## Pseudomonas aeruginosa HDOD domain-containing protein (PA5346)

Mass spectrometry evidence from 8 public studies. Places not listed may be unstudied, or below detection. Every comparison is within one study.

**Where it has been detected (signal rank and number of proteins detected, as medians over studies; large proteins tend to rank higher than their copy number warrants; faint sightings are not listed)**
intracellular in epithelial cells (Pseudomonas aeruginosa with Homo sapiens) [no. 1600 of 4200 (1 study)]
cultured cells (Pseudomonas aeruginosa with Pseudomonas phage phiKZ) [no. 1600 of 3300 (1 study)]
cultured cells [no. 1700 of 3500 (6 studies, 790 to 2500)]
cultured cells (Pseudomonas aeruginosa with Pseudomonas phage WCHPA-P1) [no. 2300 of 3400 (1 study)]

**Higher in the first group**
Pseudomonas aeruginosa clinical isolate LESB58 grown in cation-adjusted Mueller-Hinton broth; carbenicillin (4 h) vs untreated 4 h control: 1.5× (n=4)

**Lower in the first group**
Pseudomonas aeruginosa clinical isolate LESB58 grown in cation-adjusted Mueller-Hinton broth; hydrogen peroxide (2 h) vs untreated 2 h control: 1.6× (n=4)

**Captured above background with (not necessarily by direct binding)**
probe-labelled, biotin-enriched proteins from Pseudomonas aeruginosa PAO1 cells; heme probe IW02 vs DMSO: 2.2× (n=4)